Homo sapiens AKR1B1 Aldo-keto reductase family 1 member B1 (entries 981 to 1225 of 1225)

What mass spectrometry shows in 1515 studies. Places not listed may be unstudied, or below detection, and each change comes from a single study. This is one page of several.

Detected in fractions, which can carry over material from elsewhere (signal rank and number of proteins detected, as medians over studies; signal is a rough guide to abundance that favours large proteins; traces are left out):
iPSC-derived astrocytes, extracellular vesicles | rank 930 of 3600 (1 study)
fibroblasts, mitochondria-enriched membranes | rank 860 of 3100 (1 study)
U2OS cells, mitochondria-enriched membranes | rank 980 of 3900 (1 study)
MOLM-14 cells, extracellular vesicles | rank 840 of 2800 (1 study)
IMR-90 cells, insoluble fraction | rank 1400 of 7300 (1 study)
L363 cells, cell surface | rank 880 of 3000 (1 study)
colorectal cancer organoids, culture medium | rank 1100 of 3700 (1 study)
hippocampus, RIPA buffer extract | rank 1200 of 4200 (1 study)
SK-N-BE(2)-C cells, plasma membrane | rank 1300 of 4900 (1 study)
Huh7 cells, cytoplasm | rank 1500 of 5700 (1 study)

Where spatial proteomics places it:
cytosol | U2OS cells, Flp-In 293 cells, HFFF2 cells, HEK293 cells, SGBS adipocytes, SGBS preadipocytes, THP-1 cells, iNeurons, A549 cells
cytoplasm | MRC-5 cells, fibroblasts, liver, HCT116 cells

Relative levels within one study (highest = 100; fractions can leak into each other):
kidney cancer cell lines 100, biliary tract cancer cell lines 36, urinary tract cancer cells 18, thyroid cancer cells 18, down to large intestine cancer cell lines 3
hCMEC/D3 cells crude membranes 100, hCMEC/D3 cells plasma membrane 85, HBMEC/ciB cells plasma membrane 17, HBMEC/ciB cells crude membranes 17
HCC1937 cells 100, HCC70 cells 75, BT-549 cells 56, HCC1569 cells 27, down to LCC2 cells 18
BT-20 cells 100, SUM149PT cells 59, HCC38 cells 27, MDA-MB-157 cells 24, down to T47D cells 11
MDA-MB-468 cells 100, HCC1937 cells 83, MDA-MB-231 cells 67, BT-549 cells 38, down to HCC2157 cells 20
cortical neurons 100, neural progenitor cells 33, induced pluripotent stem cells 26
induced pluripotent stem cells 100, HT-29 cells 6, RKO cells 4
A-498 cells 100, Caki-2 cells 74, ACHN cells 64, Caki-1 cells 26, down to ECRF24 cells 5
BT-20 cells 100, HCC1937 cells 24, MDA-MB-415 cells 2, MCF7 cells 1, down to T47D cells 1
RS4;11 cells 100, OCI-AML5 cells 44, THP-1 cells 42, KG-1 cells 40, down to UT-7 cells 1
SK-MEL-1 cells 100, SH-4 cells 77, SK-MEL-3 cells 59, RPMI-7951 cells 57, down to G-361 cells 43
Kasumi-2 cells 100, COG-LL-402h cells 86, SEM cells 84, 697 cells 81, down to COG-LL-332h cells 37
COR-L24 cells 100, TT cells 63, SU.86.86 cells 30, KYSE-270 cells 11
MKN cells 100, HFE cells 76, NUGC cells 33
SK-N-AS cells 100, HEK293T cells 92, Jurkat cells 75, CAL-33 cells 34
stromal vascular fraction 100, white adipose tissue 44, adipocytes 25
HEK293T cells 100, U2OS cells 86, RPE1 cells 76, HCT116 cells 25
SNU-387 cells 100, HuH-1 cells 94, PH5CH hepatocytes 67, HuH-6 cells 33, down to Hep3B cells 1
NCI-H1975 cells 100, NCI-H2030 cells 33, A431 cells 21, BLM cells 15, down to K562 cells 1
HPAC cells 100, SW1990 cells 54, PANC-1 cells 17, Panc 10.05 cells 16, down to MIA PaCa-2 cells 14
A549 cells 100, HepG2 cells 51, GAMG cells 41, HEK293 cells 19, down to K562 cells 1
SNU-387 cells 100, PH5CH-LTm cells 99, HuH-1 cells 94, PH5CM-LTb1 cells 89, down to Hep3B cells 1
NCI-H1437 cells culture medium 100, NCI-H1975 cells culture medium 81, NCI-H23 cells culture medium 27
SH-SY5Y cells 100, NLF cells 47, NBL-S cells 46
GIN8 cells 100, GIN31 cells 72, GIN28 cells 66, astrocytes 29
GIN8 cells membranes 100, GIN28 cells membranes 87, GIN31 cells membranes 70, astrocytes membranes 30
pancreatic stellate cells 100, PANC-1 and stellate cell co-culture 46, PANC-1 cells 32
pancreatic stellate cells 100, PANC-1 and stellate cell co-culture 52, PANC-1 cells 42
OVSAHO cells 100, JHOC-5 cells 91, SK-OV-3 cells 81, KURAMOCHI cells 58, down to NIH:OVCAR-3 cells 7
gastric tumor tissue immune cells 100, gastric tumor stroma 75, gastric tumor tissue 42
fractions of neural stem cells: cytosol 100, whole 80, nucleus 16
MOLM-16 cells 100, NOMO-1 cells 65, K562 cells 12
fractions of HEK293T cells: whole 100, microsomes 59, REEP5-positive ER membrane vesicles 35

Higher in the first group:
human A375 melanoma cells; auranofin vs untreated control: 1.7× (n=3)
human A375 melanoma cells; riboflavin-deficient vs 1 µM riboflavin medium, 144 h: 1.6× (n=5)
human A549 lung adenocarcinoma cells; bleomycin (60 ug/mL, 72 h) vs DMSO control: 1.7× (n=5)
human A673 Ewing sarcoma cells with doxycycline-inducible EWSR1-FLI1 shRNA; doxycycline-induced EWSR1-FLI1 knockdown vs untreated: 1.6× (n=3)
human Calu-3 cells; SARS-CoV-2 infection (24 h) vs mock: 2.4× (n=3)
engineered cardiac microtissues from human embryonic stem cell-derived cardiomyocytes and fibroblasts; hESC-macrophage engraftment vs no macrophages, day 3: 1.7× (n=7)
engineered cardiac microtissues from human embryonic stem cell-derived cardiomyocytes and fibroblasts; hESC-macrophage engraftment vs no macrophages, day 14: 1.8× (n=9)
human cerebral organoids derived from stem cells; day 70 vs day 0 of differentiation: 1.5× (n=4)
human cerebral organoids derived from stem cells; day 120 vs day 0 of differentiation: 1.5× (n=4)
cortical neurons differentiated from human induced pluripotent stem cells vs neural progenitor cells differentiated from human induced pluripotent stem cells; neurons vs neural progenitor cells: 2.9× (n=6)
10-week cortical organoids differentiated from human induced pluripotent stem cells vs human induced pluripotent stem cells (UCLiOO017-A-1 line); cortical organoids (IDMA medium) vs undifferentiated iPSCs: 2.7× (n=3)
10-week cortical organoids differentiated from human induced pluripotent stem cells vs human induced pluripotent stem cells (UCLiOO017-A-1 line); cortical organoids (BrainPhys medium) vs undifferentiated iPSCs: 1.9× (n=3)
human CRL-1620 brain cancer cells; Plasmax vs DMEM culture medium: 12× (n=3)
human CRL-1620 brain cancer cells; Plasmax vs EMEM culture medium: 7.7× (n=3)
cultured human cells (FamC set); Torin vs DMSO: 1.3× (n=4)
cultured human cells; FBL knockdown vs scrambled control, 48 h: 1.4× (n=3)
cultured human cells; FBL knockdown vs scrambled control, 96 h: 2× (n=3)
conditioned medium of human H1299 leader subpopulation cells vs conditioned medium of human H1299 follower subpopulation cells; leader vs follower subpopulation: 2.5× (n=4)
normal human dermal fibroblasts cultured in vitro; conversion into adipocyte-like cells vs non-converted fibroblasts: 2.3× (n=6)
human neocortex-derived neuroepithelial stem cell cultures; 90 days of differentiation vs undifferentiated stem cells: 1.6× (n=3)
adipocytes differentiated in culture from stromal vascular fraction cells of human subcutaneous adipose tissue; rosiglitazone vs solvent control: 2.3× (n=7)
conditioned medium of human DiFi colorectal cancer cells; 3D bioreactor vs 2D plate culture, supermeres: quantified only in Supermere 3D (n=3)
frontal cortex tissue homogenates from human donors; cerebral amyloid angiopathy vs non-demented controls (Braak 0-3): 1.6× (n=5)
human gingival fibroblasts cultured in vitro; HSV-1 infection 72 h vs 0 h: 1.7× (n=3)
human Hap1 cells; chloroquine vs untreated, both DDI2 knockout: 1.4× (n=2)
human HCC827 lung adenocarcinoma cells; gefitinib-resistant HCC827/GR vs parental HCC827: 17× (n=3)
human HCT116 colorectal carcinoma cells; auranofin vs untreated control: 1.6× (n=3)
human HEK293T cells; cysteine-free medium vs complete medium (24 h): 1.7× (n=4)
human HEK293T cells; MG132 vs DMSO in cysteine-free medium: 2.3× (n=4)
hepatic progenitor cells (day 9 of differentiation) derived from human embryonic stem cells; HNF4A DNA-binding domain deletion vs wild type, at day 9: 1.5× (n=4)
immature hepatocytes (day 16 of differentiation) derived from human embryonic stem cells; HNF4A DNA-binding domain deletion vs wild type, at day 16: 2× (n=4)
3D spheroids of primary human hepatocytes; serum-free substitute vs fetal bovine serum at seeding, 1 week culture: 1.7× (n=4)
3D spheroids of primary human hepatocytes; serum-free substitute vs fetal bovine serum at seeding, 2 weeks culture: 2.2× (n=4)
human HT29 colorectal cancer cells; PHD2 and GSTP1 double knockout vs control: 2.3× (n=3)
human imBMEP-A immortalized bone marrow erythroid progenitor cells; day 7 vs day 0 of differentiation: 2.3× (n=8)
NP-40-insoluble fraction of human IMR90 lung fibroblasts; replicative senescent vs proliferative, both ATP-supplemented: 1.5× (n=4)
NP-40-soluble fraction of human IMR90 lung fibroblasts; replicative senescent vs proliferative, both ATP-supplemented: 1.5× (n=4)
total lysate of human IMR90 lung fibroblasts; replicative senescent vs proliferative: 1.5× (n=4)
proliferative early-passage human IMR90 lung fibroblasts; Inflachromene (5 days) vs untreated: 3.5× (n=3)
human iPSC-derived NGN2-induced glutamatergic neurons; differentiation time point 10 vs time point 1: 2.5× (n=2)
H9 human embryonic stem cells differentiating into induced neurons by NGN2 induction; day 1 vs day 0 of neuronal differentiation: 2.2× (n=2)
H9 human embryonic stem cells differentiating into induced neurons by NGN2 induction; day 2 vs day 0 of neuronal differentiation: 4.3× (n=2)
H9 human embryonic stem cells differentiating into induced neurons by NGN2 induction; day 4 vs day 0 of neuronal differentiation: 3.1× (n=2)
H9 human embryonic stem cells differentiating into induced neurons by NGN2 induction; day 6 vs day 0 of neuronal differentiation: 2.4× (n=2); this study has 4 more such comparisons
human iPSC-derived NGN2-induced glial-free excitatory neurons (igNeurons) differentiated from iPSCs; day 40 neurons vs undifferentiated iPSCs: 1.5× (n=3)
human iPSC-derived cells carrying doxycycline-inducible NGN2, cultured feeder-free; day 7 of neuronal induction vs undifferentiated iPSCs: 1.7× (n=3)
human iPSC-derived cardiomyocytes; day 60 vs day 5 of maturation, cTnC D65A mutant: 2.2× (n=3)
human induced pluripotent stem cells differentiated into keratinocytes in culture; day 17 of differentiation vs day 0: 1.7× (n=5)
human KOLF2.1J iPSCs differentiated into neurons in culture; day 3 of neuronal differentiation vs undifferentiated iPSCs: 2.7× (n=5)
human KOLF2.1J iPSCs differentiated into neurons in culture; day 7 of neuronal differentiation vs undifferentiated iPSCs: 2.5× (n=5)
human KOLF2.1J iPSCs differentiated into neurons in culture; day 10 of neuronal differentiation vs undifferentiated iPSCs: 2.5× (n=5)
human KOLF2.1J iPSCs differentiated into neurons in culture; day 14 of neuronal differentiation vs undifferentiated iPSCs: 2.3× (n=5); this study has 2 more such comparisons
human NGN3-inducible iPSC-derived neurons (NGN3m line) differentiated in culture; day 1 vs day 0 of doxycycline-induced NGN3 differentiation: 4.2× (n=3)
human NGN3-inducible iPSC-derived neurons (NGN3m line) differentiated in culture; day 3 vs day 0 of doxycycline-induced NGN3 differentiation: 5.2× (n=3)
human NGN3-inducible iPSC-derived neurons (NGN3m line) differentiated in culture; day 5 vs day 0 of doxycycline-induced NGN3 differentiation: 2.2× (n=3)
human Ff-I01 iPSCs differentiated into hepatocyte-like cells in 2D culture; day 4 of differentiation vs day 0 iPSCs: 1.3× (n=2)
human K029A melanoma cells; chronic BRAF-inhibitor resistant vs parental, both DMSO-treated: 2.1× (n=3)
formalin-fixed paraffin-embedded kidney transplant biopsies from patients; T-cell-mediated rejection vs stable graft function control: 12× (n=5, technical repeats)
kidney organoids differentiated from human induced pluripotent stem cells; day 34 vs day 22 of differentiation: 2.3× (n=3)
human KKU-100 cholangiocarcinoma cells; 25 µM rosiglitazone (72 h) vs untreated: 2.1× (n=3)
immortalized human KM155C25 skeletal muscle satellite cells; differentiation day 1 (24 h) vs proliferating myoblasts (day -1): 1.5× (n=3)
immortalized human KM155C25 skeletal muscle satellite cells; differentiation day 2 (48 h) vs proliferating myoblasts (day -1): 1.6× (n=3)
immortalized human KM155C25 skeletal muscle satellite cells; differentiation day 3 (72 h) vs proliferating myoblasts (day -1): 1.5× (n=3)
immortalized human KM155C25 skeletal muscle satellite cells; differentiation day 4 (96 h) vs proliferating myoblasts (day -1): 1.4× (n=3)
urea-insoluble fraction of human lenses; middle-aged (48-64 years) vs young (18-22 years) transparent lenses: 4.6× (n=4)
RIPA-soluble protein fraction of human liver tissue; severe alcohol-related hepatitis vs healthy liver: 5.1× (n=11)
RIPA-soluble protein fraction of human liver tissue; alcohol-related cirrhosis vs healthy liver: 2.3× (n=11)
RIPA-soluble protein fraction of human liver tissue; severe alcohol-related hepatitis vs alcohol-related cirrhosis: 2.2× (n=12)
RIPA-insoluble protein fraction of human liver tissue; severe alcohol-related hepatitis vs healthy liver: 7.1× (n=11)
RIPA-insoluble protein fraction of human liver tissue; severe alcohol-related hepatitis vs alcohol-related cirrhosis: 3.4× (n=11)
human LNCaP prostate cancer cells vs human RWPE-1 benign prostate epithelial cells; LNCaP prostate cancer cells vs benign RWPE-1 cells, both in MEM: 2.2× (n=3)
membrane proteins from human lung adenocarcinoma cell lines; CL1-5 cell line vs CL1-0 cell line: 3.5× (n=3)
airway cells laser-microdissected from human lung tissue sections; fibrotic uninvolved airways vs non-fibrotic control airways: 2.2× (n=6)
airway cells laser-microdissected from human lung tissue sections; fibrotic honeycomb airways vs non-fibrotic control airways: 1.7× (n=6)
human MCF10A cells; TGF-β1 (10 days) vs untreated: 2.5× (n=2)
human MDA-MB-231 breast cancer cells; palbociclib (7 days) vs DMSO, in serum-containing medium: 2× (n=2)
human MDA-MB-231 breast cancer cells; palbociclib (7 days) vs DMSO, serum-free medium for the last 24 h: 2× (n=3)
serum-free culture medium of human MDA-MB-231 breast cancer cells; palbociclib (7 days) vs DMSO: 1.6× (n=3)
human MDA-MB-231 triple-negative breast cancer cells; radioresistant vs parental (radiosensitive): 4× (n=3)
monocyte-derived myeloid cells from healthy human blood donors; CAF-induced MDSC vs immature dendritic cells: 1.6× (n=3)
human NCI-H660 cells; compound T (48 h) vs DMSO: 1.5× (n=3)
3D neural stem cell spheroids derived from human SBAD2 iPSCs by neural induction vs human SBAD2 induced pluripotent stem cells; day 21 neural stem cells vs day 0 iPSCs: 2.1× (n=5)
human epithelial ovarian cancer cells; re-adherent cells vs spheroids: 1.4× (n=3)
human PANC-1 pancreatic cancer cells; RMC-7977 (168 h) vs DMSO: 1.6× (n=3)
human pancreatic ductal adenocarcinoma cells; sotorasib plus JWJ-01-306 vs sotorasib alone (5 days): 1.7× (n=3)
human RD embryonal rhabdomyosarcoma cells; STAU1 knockdown vs control: 2× (n=3)
human RPE1 cells; TBC1D20 knockout vs wild type: 2× (n=3)
human RPE1 cells arrested in G1 with palbociclib; palbociclib 6 days vs 2 days: 2× (n=3)
human RPE1 cells arrested in G1 with palbociclib; palbociclib alone (enlarged) vs palbociclib plus Torin1 for 6 days: 2.8× (n=3)
human RPE1 cells arrested in G1 with palbociclib; enlarged cells vs contact-inhibited cells, both in palbociclib for 6 days: 1.7× (n=3)
human RPTEC/TERT1 renal proximal tubular epithelial cells; FLCN knockout vs FLCN wild-type: 2× (n=3)
human SK-HEP-1 hepatocellular carcinoma cells; 3D culture vs 2D culture: 1.7× (n=4)
human SW620 colorectal adenocarcinoma cells vs human SW480 colorectal adenocarcinoma cells; SW620 vs SW480 cells: 3× (n=3)
laser-microdissected grey matter of temporal cortex from human post-mortem brain; semantic dementia vs non-demented controls: 2.4× (n=22)
post-mortem middle temporal lobe grey matter from human donors; early-onset Alzheimer's disease vs age-matched cognitively unimpaired younger controls: 3.3× (n=11)
post-mortem middle temporal lobe grey matter from human donors; late-onset Alzheimer's disease vs age-matched cognitively unimpaired older controls: 1.7× (n=31)

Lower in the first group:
human A1847 ovarian cancer cells; dBET6-resistant vs parental: 1.6× (n=4)
human A1847 ovarian cancer cells; thalidomide-degrader-resistant vs parental: 1.7× (n=4)
albumin-depleted amniotic fluid from pregnant women; about 26 weeks vs about 20 weeks of gestation: 1.3× (n=7)
albumin-depleted amniotic fluid from pregnant women; about 31-33 weeks vs about 20 weeks of gestation: 1.3× (n=7)
primary B cells isolated from human peripheral blood and cultured; EBV infection (2 days) vs uninfected: 1.5× (n=3)
primary B cells isolated from human peripheral blood and cultured; EBV infection (4 days) vs uninfected: 2× (n=3)
primary B cells isolated from human peripheral blood and cultured; EBV infection (7 days) vs uninfected: 1.9× (n=3)
primary B cells isolated from human peripheral blood and cultured; EBV infection (14 days) vs uninfected: 2.1× (n=3)
primary B cells isolated from human peripheral blood and cultured; EBV infection (28 days) vs uninfected: 2.2× (n=3)
primary chronic lymphocytic leukemia B cells from peripheral blood of patients, cultured ex vivo; 96 h after BCR stimulation vs before stimulation: 1.6× (n=6)
colon tissue from colorectal cancer patients; colorectal cancer tumor vs adjacent normal tissue: 2× (n=45)
differentiated epithelial cells of human colon organoids grown in vitro vs stem cells of human colon organoids grown in vitro; differentiated cells vs stem cells: 1.8× (n=3)
human H1944 lung adenocarcinoma cells grown after hormone deprivation; hydrocortisone (2.75 µM, 48 h) vs vehicle: 1.9× (n=3)
human HEK293 cells; MFN2-FLAG re-expression vs MFN2 knockout: 1.6× (n=5)
human induced pluripotent stem cells undergoing hepatogenic differentiation; day 12 of hepatogenic differentiation vs day 0 undifferentiated: 1.9× (n=4)
human HFFF-TERT fibroblasts; MG132 (from 2 h after infection) vs no MG132, in vaccinia virus infection at 12 h: 1.5× (n=3)
induced hepatocytes differentiated from human iPSCs in culture vs human induced pluripotent stem cells; induced hepatocytes vs iPSCs, both control: 2.6× (n=5)
human hiPSC-derived Ngn2-induced neurons vs human hiPSCs; Ngn2-induced neurons (18 days) vs hiPSCs: 1.9× (n=2)
human induced pluripotent stem cells differentiated into keratinocytes in culture; passage 0 vs day 17 of differentiation: 1.7× (n=5)
human NGN3-inducible iPSC-derived neurons (NGN3m line) differentiated in culture; day 5 vs day 3 of doxycycline-induced NGN3 differentiation: 2.3× (n=3)
human Ff-I01 iPSCs differentiated into hepatocyte-like cells in 2D culture; day 7 of differentiation vs day 0 iPSCs: 2.2× (n=3)
human Ff-I01 iPSCs differentiated into hepatocyte-like cells in 2D culture; day 9 of differentiation vs day 0 iPSCs: 2.9× (n=3)
human Ff-I01 iPSCs differentiated into hepatocyte-like cells in 2D culture; day 11 of differentiation vs day 0 iPSCs: 5.1× (n=3)
human Ff-I01 iPSCs differentiated into hepatocyte-like cells in 2D culture; day 13 of differentiation vs day 0 iPSCs: 8.2× (n=3); this study has 2 more such comparisons
human jejunal enteroids derived from adult stem cells; basal-out suspension culture vs Matrigel culture, both in differentiation medium for 6 days: 1.6× (n=4)
culture medium of human kidney PDGFRβ+ mesenchymal cells; TGF-β1 (96 h) vs untreated: 1.5× (n=3)
liver tissue of patients with metastatic colorectal cancer vs colon tissue of patients with metastatic colorectal cancer; liver metastasis vs normal adjacent colon mucosa: 2.4× (n=4)
FACS-sorted green-labelled human M1B26 cells (transformed MCF10A derivative) vs FACS-sorted red-labelled human MCF10A breast epithelial cells; transformed M1B26 cells vs MCF10A cells: 1.5× (n=5)
human MIA PaCa-2 pancreatic cancer cells; JPH203 vs untreated: 1.4× (n=3)
pancreatic cells differentiated in vitro from human embryonic stem cell line HUES8; day 59 duct-like organoids vs day 13 pancreatic progenitors: 1.6× (n=3)
human ReNcell neural stem cells differentiated into neurons; day 18 vs day 0 of neuronal induction, 3D culture: 1.4× (n=2)
in vitro differentiated human SGBS adipocytes; 10 µM TCBPA vs DMSO (8 days): 1.7× (n=4)
human SH-SY5Y neuroblastoma cells; retinoic acid in 10% FBS for 6 days vs undifferentiated: 1.7× (n=3)
human SH-SY5Y neuroblastoma cells; retinoic acid then retinoic acid plus TPA in 10% FBS for 6 days vs undifferentiated: 1.5× (n=3)
full-thickness skin biopsies from leg wounds of healthy older adults; 2 days after wounding vs 1 day after wounding: 1.5× (n=14)
full-thickness skin biopsies from leg wounds of healthy older adults; 7 days after wounding vs 1 day after wounding: 1.5× (n=14)
human SKOV3-IP1 ovarian cancer cells; 500 nM decitabine vs untreated: 1.6× (n=3)
formalin-fixed paraffin-embedded soft tissue sarcoma tumours from patients; leiomyosarcoma vs undifferentiated pleomorphic sarcoma: 2.4× (n=10)
sonicate fluid from arthroplasty components removed at revision surgery from people; periprosthetic joint infection vs non-infectious arthroplasty failure: 3.1× (n=24)
patient-derived SU-DIPGXIII diffuse midline glioma cells; FB23-2 (8 µM, 24 h) vs DMSO: 1.6× (n=3)
human SUM159 breast cancer cells; MZ1-resistant vs parental: 2.2× (n=4)
in vitro stimulated primary human T cells; chronic vs acute stimulation at day 8: 1.5× (n=3)
tumour interstitial fluid from human skin tumour biopsies; squamous cell carcinoma vs basal cell carcinoma: 2× (n=7)
human U251 glioblastoma cells under continuous temozolomide treatment; temozolomide for 6 days vs untreated: 1.7× (n=5)
urine of adult people; CKD stage 5 vs CKD stage 1: 5.9× (n=9)
urine of people in living kidney transplantation; recipients 4 weeks after transplantation vs donors before transplantation: 2.5× (n=23)

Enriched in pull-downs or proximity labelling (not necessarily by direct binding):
anti-FLAG pull-downs from human 293 cells transfected with FLAG-AK2 vs anti-FLAG pull-downs from human 293 cells transfected with empty vector; FLAG-AK2 pull-down vs empty vector pull-down, both SDA crosslinked in cells: 2.5× (n=3)
immunoprecipitates from human 59M ovarian cancer cells; anti-PP4C vs IgG, control shRNA: 2.3× (n=3)
anti-HA pull-downs from human A549 cells expressing HA-tagged viral proteins; HA-SARS-CoV-2 ORF3 pull-down vs control pull-down: 9.9× (n=4)
anti-His pull-downs from human A549 lung carcinoma cells transfected with GFP-His-tagged constructs; NCAP-GFP-His pull-down vs GFP-His alone, both after 100 µM arsenite for 1 h: 2.7× (n=3)
streptavidin pull-downs of probe-labeled proteins from HEK293 cell lysate; 10 µM P4:30 probe vs DMSO without probe: 3.9× (n=4, technical repeats)
APEX2 proximity-labelling streptavidin pull-downs from human HEK293 Flp-In T-REx cells; APEX2-ULK1 vs APEX2 alone, both with FIP200 siRNA: 2.7× (n=3)
pull-downs with recombinant AMP-Rlig1 from lysates of human HEK293 Rlig1-knockout cells vs pull-downs with beads alone from lysates of human HEK293 Rlig1-knockout cells; AMP-Rlig1 pull-down vs bead control, menadione-treated cells: 17× (n=3)
pull-downs with recombinant K57A-Rlig1 from lysates of human HEK293 Rlig1-knockout cells vs pull-downs with beads alone from lysates of human HEK293 Rlig1-knockout cells; K57A-Rlig1 pull-down vs bead control, menadione-treated cells: 5.1× (n=3)
acyl-biotin exchange streptavidin pull-downs from human HEK293 cells; hydroxylamine-treated (S-palmitoylated protein enrichment) vs no hydroxylamine control: 4.5× (n=4)
anti-HA immunoprecipitates from human HEK293 Flp-In T-REx FAM136A knockout cells grown on glucose; HA-CCDC127 pull-down vs mock, both in FAM136A knockout cells: quantified only in HA-CCDC127 (n=4)
anti-HA pull-downs from human HEK293T AIFM1 knockout cells; AIFM1-HA pull-down vs mock: 2× (n=4)
streptavidin pull-downs of cell-surface proximity-labelled human MEL562 melanoma cells; TLR7 probe vs IgG control: 6.4× (n=3)
biotin-neutravidin enrichments of photo-crosslinked, clicked proteins from human SJSA-1 osteosarcoma cells; probe PP-2 vs parent compound without probe: 2.8× (n=4)

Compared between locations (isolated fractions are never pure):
Homo sapiens A549 cells; late vs early endosomes, infected without amphotericin B: 2.1× higher (n=3)
Homo sapiens; primary adipocytes vs stromal vascular fraction: 3.7× lower (n=7)
extracellular vesicles isolated by density gradient from postmortem brain tissue of individuals with Alzheimer's disease; density fraction 4 (endo-lysosomal-enriched EVs) vs fraction 1 (plasma membrane-enriched EVs): 2× lower (n=8)
extracellular vesicles isolated by density gradient from postmortem brain tissue of individuals with Alzheimer's disease; density fraction 7 (mitochondria-enriched EVs) vs fraction 4 (endo-lysosomal-enriched EVs): 1.8× lower (n=8)
extracellular vesicles isolated by density gradient from postmortem brain tissue of individuals with Alzheimer's disease; density fraction 8 vs fraction 1: 5× lower (n=5)
archival FFPE triple-negative breast cancer tissue, laser-microdissected cellular neighborhoods; immune-enriched vs tumor-enriched cellular neighborhood: 3.9× higher (n=4)
Homo sapiens cardiac progenitor cells extracellular vesicles; P1 subpopulation vs unfractionated bulk sEVs: 3× higher (n=4)
Homo sapiens CD4+ T cells; nucleus vs cytosol, resting cells: 4.5× lower (n=3)
Homo sapiens CD4+ T cells; membrane/organelle fraction vs cytosol, resting cells: 3.4× lower (n=3)
cortical brain tissue of healthy adult humans; isolated cerebral vessels vs bulk cortical tissue: 2.8× lower (n=4)
Homo sapiens cultured cells; nucleus vs cytoplasm in mock-infected cells: 4.6× lower (n=4)
conditioned medium of human DiFi colorectal cancer cells; supermeres vs extracellular vesicle pellet, 3D culture: 7.6× higher (n=3)
Homo sapiens; embryonic stem cells vs foreskin fibroblasts: 2× lower (n=3)
Homo sapiens; fibroblasts vs embryonic stem cells: 1.9× lower (n=3)
Homo sapiens foreskin fibroblasts; nuclear vs cytoplasmic fraction, mock-infected: 13× lower (n=3)
Homo sapiens; tumor cell regions vs cancer-associated fibroblast regions: 1.8× lower (n=3)
Homo sapiens plasma membrane; HBMEC/ciB vs hCMEC/D3 plasma membrane: 4.9× lower (n=3)
Homo sapiens; immortalized HCMEC/D3 cells vs primary HBMVEC: 5.7× higher (n=3)
Homo sapiens; HCT116 vs HCT15 cells, both with BSA vehicle: quantified only in HCT116 BSA (n=6)
Homo sapiens HEK293F cells; nuclear fraction vs cytoplasmic fraction: 13× lower (n=4)
human HEK293T cells expressing cleavable epitope-tagged REEP5; microsomes vs cell lysate: 1.7× lower (n=3)
human HEK293T cells expressing cleavable epitope-tagged SEC61b; microsomes vs cell lysate: 1.5× lower (n=3)
Homo sapiens; HepG2 cells vs PH5CH hepatocytes: 2.7× lower (n=3)
Homo sapiens; HLE cells vs PH5CH hepatocytes: 640× lower (n=3)
Homo sapiens; HT-29 cells vs iPSCs: 17× lower (n=3)
Homo sapiens; KURAMOCHI vs OVSAHO cells: 1.7× lower (n=6)
Homo sapiens; KURAMOCHI vs NIHOVCAR3 cells: 7.9× higher (n=6)
Homo sapiens; MCF-7 vs HEK293 cells: 7× lower (n=3)
extracellular vesicles from human MDA-MB-231 breast cancer cells; MoVes vs small EVs: 1.5× higher (n=3)
Homo sapiens; monocytes vs CD8+ T cells: 2× lower (n=4)
human neural stem cells; nucleus vs whole cell input: 4.3× lower (n=4)
human neural stem cells; nucleus vs cytosol: 5.9× lower (n=4)
Homo sapiens; hSYN1::dTomato+ neurons vs SOX2::EGFP+ progenitors at day 120: 1.4× higher (n=3)
Homo sapiens; islets vs exocrine tissue, non-pregnant: 1.5× higher (n=6)
Homo sapiens; stroma vs tumor epithelium: 2.9× higher (n=15)
Homo sapiens; RKO cells vs iPSCs: 27× lower (n=3)
human SW620 colorectal cancer cells; small membrane-bound remnants vs cell lysate: 2× lower (n=3)
Homo sapiens; fibroblast-like synoviocytes vs mesenchymal stromal cells: 2× higher (n=5)
Homo sapiens trophectoderm stem cells; extracellular vesicles vs whole cell lysate: 3.8× higher (n=6)
Homo sapiens; whole adipose tissue vs stromal vascular fraction: 2.1× lower (n=7)
laser-microdissected formalin-fixed post-mortem human brain tissue; white matter vs cortex in control brain: 1.6× higher (n=3)

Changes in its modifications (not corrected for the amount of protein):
K240 acetylation (P15121): human HAP1 cells; HDAC3 knockout with catalytically inactive HDAC3 vs wild type: 2× lower (n=3)
K86 acetylation (P15121): human HAP1 cells; HDAC3 knockout with catalytically inactive HDAC3 vs wild type: 1.7× lower (n=3)
K95 acetylation (P15121): human HAP1 cells; HDAC3 knockout with catalytically inactive HDAC3 vs wild type: 1.5× lower (n=3)
Y210 phosphorylation (P15121): human cardiac myocytes (HCM) in culture; 10% serum (10 min) vs untreated: 1.7× lower (n=4)